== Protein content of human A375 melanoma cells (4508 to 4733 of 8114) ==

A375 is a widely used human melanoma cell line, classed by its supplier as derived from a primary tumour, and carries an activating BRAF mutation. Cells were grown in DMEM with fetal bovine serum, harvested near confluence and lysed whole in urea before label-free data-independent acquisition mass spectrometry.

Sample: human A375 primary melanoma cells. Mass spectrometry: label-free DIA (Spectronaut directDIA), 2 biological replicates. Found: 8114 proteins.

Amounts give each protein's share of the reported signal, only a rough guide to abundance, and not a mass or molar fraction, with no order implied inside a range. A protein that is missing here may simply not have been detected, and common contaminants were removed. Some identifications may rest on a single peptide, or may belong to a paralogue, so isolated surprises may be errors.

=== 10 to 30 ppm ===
- ABAT – 4-aminobutyrate aminotransferase, mitochondrial
- ACBD5 – Acyl-CoA-binding domain-containing protein 5
- ACSS1 – Acetyl-coenzyme A synthetase 2-like, mitochondrial
- AKAP10 – A-kinase anchor protein 10, mitochondrial
- AKR1C3 – Aldo-keto reductase family 1 member C3
- ALDH5A1 – Succinate-semialdehyde dehydrogenase, mitochondrial
- ALG1 – Chitobiosyldiphosphodolichol beta-mannosyltransferase
- ANAPC5 – Anaphase-promoting complex subunit 5
- ANO6 – Anoctamin-6
- APCDD1L – Protein APCDD1-like
- ARSA – Arylsulfatase A
- ASAP1 – Arf-GAP with SH3 domain, ANK repeat and PH domain-containing protein 1
- ATG2A – Autophagy-related protein 2 homolog A
- B4GAT1 – Beta-1,4-glucuronyltransferase 1
- BACC1 – BPTF-associated chromatin complex component 1
- BCKDK – Branched-chain alpha-ketoacid dehydrogenase kinase
- BCL9 – B-cell CLL/lymphoma 9 protein
- BDH2 – Dehydrogenase/reductase SDR family member 6
- BICD1 – Protein bicaudal D homolog 1
- BLOC1S5 – Biogenesis of lysosome-related organelles complex 1 subunit 5
- BNIP2 – BCL2/adenovirus E1B 19 kDa protein-interacting protein 2
- BRAT1 – Integrator complex assembly factor BRAT1
- BRMS1 – Breast cancer metastasis-suppressor 1
- BRMS1L – Breast cancer metastasis-suppressor 1-like protein
- BUD23 – 18S rRNA (guanine-N(7))-methyltransferase
- CALB2 – Calretinin
- CARD19 – Caspase recruitment domain-containing protein 19
- CASK – Peripheral plasma membrane protein CASK
- CDC37L1 – Hsp90 co-chaperone Cdc37-like 1
- CDC42EP3 – Cdc42 effector protein 3
- CDKN1B – Cyclin-dependent kinase inhibitor 1B
- CDS2 – Phosphatidate cytidylyltransferase 2
- CENPH – Centromere protein H
- CHMP3 – Charged multivesicular body protein 3
- CLCN3 – H(+)/Cl(-) exchange transporter 3
- CLCN7 – H(+)/Cl(-) exchange transporter 7
- CLIC6 – Chloride intracellular channel protein 6
- CLMN – Calmin
- CLPTM1L – Lipid scramblase CLPTM1L
- CMTM6 – CKLF-like MARVEL transmembrane domain-containing protein 6
- COL1A2 – Collagen alpha-2(I) chain
- COL5A3 – Collagen alpha-3(V) chain
- CORO1A – Coronin-1A
- CST3 – Cystatin-C
- CUTC – Copper homeostasis protein cutC homolog
- DBNDD1 – Dysbindin domain-containing protein 1
- DCAF16 – DDB1- and CUL4-associated factor 16
- DDR2 – Discoidin domain-containing receptor 2
- DDRGK1 – DDRGK domain-containing protein 1
- DDX19B – ATP-dependent RNA helicase DDX19B
- DDX55 – ATP-dependent RNA helicase DDX55
- DGUOK – Deoxyguanosine kinase, mitochondrial
- DHX33 – ATP-dependent RNA helicase DHX33
- DMAP1 – DNA methyltransferase 1-associated protein 1
- DPH6 – Diphthine--ammonia ligase
- DPP8 – Dipeptidyl peptidase 8
- DSCC1 – Sister chromatid cohesion protein DCC1
- ELOF1 – Transcription elongation factor 1 homolog
- EMC10 – ER membrane protein complex subunit 10
- EMC7 – Endoplasmic reticulum membrane protein complex subunit 7
- ERBIN – Erbin
- ERCC3 – General transcription and DNA repair factor IIH helicase/translocase subunit XPB
- ERCC5 – DNA excision repair protein ERCC-5
- ERF – ETS domain-containing transcription factor ERF
- ERRFI1 – ERBB receptor feedback inhibitor 1
- EYA3 – Protein phosphatase EYA3
- FAM120C – Constitutive coactivator of PPAR-gamma-like protein 2
- FAM133B – Protein FAM133B
- FASTKD2 – FAST kinase domain-containing protein 2, mitochondrial
- FERMT1 – Fermitin family homolog 1
- FKBP7 – Peptidyl-prolyl cis-trans isomerase FKBP7
- GAS7 – Growth arrest-specific protein 7
- GCC2 – GRIP and coiled-coil domain-containing protein 2
- GINS2 – DNA replication complex GINS protein PSF2
- GNL3L – Guanine nucleotide-binding protein-like 3-like protein
- GOLGA1 – Golgin subfamily A member 1
- GOLPH3 – Golgi phosphoprotein 3
- GPATCH11 – G patch domain-containing protein 11
- GPATCH2 – G patch domain-containing protein 2
- GPR107 – Protein GPR107
- GRN – Progranulin
- HAUS6 – HAUS augmin-like complex subunit 6
- HECTD1 – E3 ubiquitin-protein ligase HECTD1
- HLA-DQB1 – HLA class II histocompatibility antigen, DQ beta 1 chain
- HMGN5 – High mobility group nucleosome-binding domain-containing protein 5
- HSD17B8 – (3R)-3-hydroxyacyl-CoA dehydrogenase
- IER3IP1 – Immediate early response 3-interacting protein 1
- IFRD1 – Interferon-related developmental regulator 1
- INTS12 – Integrator complex subunit 12
- INTS6 – Integrator complex subunit 6
- IPO13 – Importin-13
- IQCC – IQ domain-containing protein C
- ISYNA1 – Inositol-3-phosphate synthase 1
- ITGA2 – Integrin alpha-2
- JUP – Junction plakoglobin
- KAT7 – Histone acetyltransferase KAT7
- KCTD3 – BTB/POZ domain-containing protein KCTD3
- KIF23 – Kinesin-like protein KIF23
- KIFAP3 – Kinesin-associated protein 3
- LRRC8C – Volume-regulated anion channel subunit LRRC8C
- LYSMD1 – LysM and putative peptidoglycan-binding domain-containing protein 1
- MAGEB2 – Melanoma-associated antigen B2
- MAN2A2 – Alpha-mannosidase 2x
- MARK2 – Serine/threonine-protein kinase MARK2
- MBNL2 – Muscleblind-like protein 2
- MCM3AP – Germinal-center associated nuclear protein
- MEAK7 – MTOR-associated protein MEAK7
- MED22 – Mediator of RNA polymerase II transcription subunit 22
- MIA – Melanoma-derived growth regulatory protein
- MIOS – GATOR2 complex protein MIOS
- MON1A – Vacuolar fusion protein MON1 homolog A
- MORC2 – ATPase MORC2
- MRPL33 – Large ribosomal subunit protein bL33m
- MRPL52 – Large ribosomal subunit protein mL52
- MRPS12 – Small ribosomal subunit protein uS12m
- MT-CO3 – Cytochrome c oxidase subunit 3
- NAT14 – Probable N-acetyltransferase 14
- NBDY – Negative regulator of P-body association
- NCK2 – Cytoplasmic protein NCK2
- NIPBL – Nipped-B-like protein
- NOL8 – Nucleolar protein 8
- NSRP1 – Nuclear speckle splicing regulatory protein 1
- NT5C3A – Cytosolic 5'-nucleotidase 3A
- OARD1 – ADP-ribose glycohydrolase OARD1
- OPTN – Optineurin
- OXR1 – Oxidation resistance protein 1
- PALLD – Palladin
- PARP9 – Protein mono-ADP-ribosyltransferase PARP9
- PDK3 – [Pyruvate dehydrogenase (acetyl-transferring)] kinase isozyme 3, mitochondrial
- PHIP – PH-interacting protein
- PIGS – GPI-anchor transamidase component PIGS
- PIK3CB – Phosphatidylinositol 4,5-bisphosphate 3-kinase catalytic subunit beta isoform
- PIP4K2A – Phosphatidylinositol 5-phosphate 4-kinase type-2 alpha
- PIP5K1A – Phosphatidylinositol 4-phosphate 5-kinase type-1 alpha
- PLXNC1 – Plexin-C1
- PNISR – Arginine/serine-rich protein PNISR
- PODXL – Podocalyxin
- POLRMT – DNA-directed RNA polymerase, mitochondrial
- PPP1R21 – Protein phosphatase 1 regulatory subunit 21
- PPP2R5A – Serine/threonine-protein phosphatase 2A 56 kDa regulatory subunit alpha isoform
- PPP4R1 – Serine/threonine-protein phosphatase 4 regulatory subunit 1
- PPT2 – Lysosomal thioesterase PPT2
- PPTC7 – Protein phosphatase PTC7 homolog
- PRIM2 – DNA primase large subunit
- PRMT6 – Protein arginine N-methyltransferase 6
- PTDSS1 – Phosphatidylserine synthase 1
- PTPN14 – Tyrosine-protein phosphatase non-receptor type 14
- PTRH2 – Peptidyl-tRNA hydrolase 2, mitochondrial
- RAB12 – Ras-related protein Rab-12
- RAB24 – Ras-related protein Rab-24
- RAB4B – Ras-related protein Rab-4B
- RALGAPB – Ral GTPase-activating protein subunit beta
- RANBP10 – Ran-binding protein 10
- RAPH1 – Ras-associated and pleckstrin homology domains-containing protein 1
- RASSF8 – Ras association domain-containing protein 8
- RNF14 – E3 ubiquitin-protein ligase RNF14
- RPP25L – Ribonuclease P protein subunit p25-like protein
- SBNO1 – Protein strawberry notch homolog 1
- SCAF11 – Protein SCAF11
- SDCBP – Syntenin-1
- SELENOI – Ethanolaminephosphotransferase 1
- SIRT2 – NAD-dependent protein deacetylase sirtuin-2
- SLC25A25 – Mitochondrial adenyl nucleotide antiporter SLC25A25
- SLC25A46 – Mitochondrial outer membrane protein SLC25A46
- SLC29A1 – Equilibrative nucleoside transporter 1
- SLC30A5 – Proton-coupled zinc antiporter SLC30A5
- SLC33A1 – Acetyl-coenzyme A transporter 1
- SLC43A3 – Equilibrative nucleobase transporter 1
- SLC67A1 – Solute carrier family 67 member A1
- SLU7 – Pre-mRNA-splicing factor SLU7
- SMAP1 – Stromal membrane-associated protein 1
- SNX18 – Sorting nexin-18
- SNX7 – Sorting nexin-7
- SPAG6 – Sperm-associated antigen 6
- SPATS2 – Spermatogenesis-associated serine-rich protein 2
- SRCAP – Helicase SRCAP
- SSBP4 – Single-stranded DNA-binding protein 4
- STAT6 – Signal transducer and activator of transcription 6
- STK38 – Serine/threonine-protein kinase 38
- STK38L – Serine/threonine-protein kinase 38-like
- STX3 – Syntaxin-3
- SUDS3 – Sin3 histone deacetylase corepressor complex component SDS3
- SUN2 – SUN domain-containing protein 2
- SYNRG – Synergin gamma
- TACC3 – Transforming acidic coiled-coil-containing protein 3
- TADA1 – Transcriptional adapter 1
- TAF10 – Transcription initiation factor TFIID subunit 10
- TAF8 – Transcription initiation factor TFIID subunit 8
- TAOK1 – Serine/threonine-protein kinase TAO1
- TAP2 – Antigen peptide transporter 2
- TBC1D22A – TBC1 domain family member 22A
- TBC1D25 – TBC1 domain family member 25
- THADA – tRNA (32-2'-O)-methyltransferase regulator THADA
- TIMM21 – Mitochondrial import inner membrane translocase subunit Tim21
- TIMP1 – Metalloproteinase inhibitor 1
- TK2 – Thymidine kinase 2, mitochondrial
- TMEM214 – Transmembrane protein 214
- TMEM63A – Mechanosensitive cation channel TMEM63A
- TMEM65 – Transmembrane protein 65
- TOM1L1 – TOM1-like protein 1
- TPRKB – EKC/KEOPS complex subunit TPRKB
- TRAPPC5 – Trafficking protein particle complex subunit 5
- TRRAP – Transformation/transcription domain-associated protein
- TSPYL4 – Testis-specific Y-encoded-like protein 4
- TSR3 – 18S rRNA aminocarboxypropyltransferase
- TTPAL – Alpha-tocopherol transfer protein-like
- TUBB2B – Tubulin beta-2B chain
- TUBGCP4 – Gamma-tubulin complex component 4
- TUSC3 – Dolichyl-diphosphooligosaccharide--protein glycosyltransferase subunit TUSC3
- UBP1 – Upstream-binding protein 1
- UHRF1 – E3 ubiquitin-protein ligase UHRF1
- USF1 – Upstream stimulatory factor 1
- USP48 – Ubiquitin carboxyl-terminal hydrolase 48
- UTP11 – Probable U3 small nucleolar RNA-associated protein 11
- UVRAG – UV radiation resistance-associated gene protein
- VMP1 – Vacuole membrane protein 1
- VPS13A – Intermembrane lipid transfer protein VPS13A
- VWA8 – von Willebrand factor A domain-containing protein 8
- WASHC2A – WASH complex subunit 2A
- WDR24 – GATOR2 complex protein WDR24
- ZFAND1 – AN1-type zinc finger protein 1
- ZFYVE16 – Zinc finger FYVE domain-containing protein 16
- ZGPAT – Zinc finger CCCH-type with G patch domain-containing protein
- ZMAT2 – Zinc finger matrin-type protein 2
- ZMYM4 – Zinc finger MYM-type protein 4
- ZNG1B/ZNG1A – Zinc-regulated GTPase metalloprotein activator 1B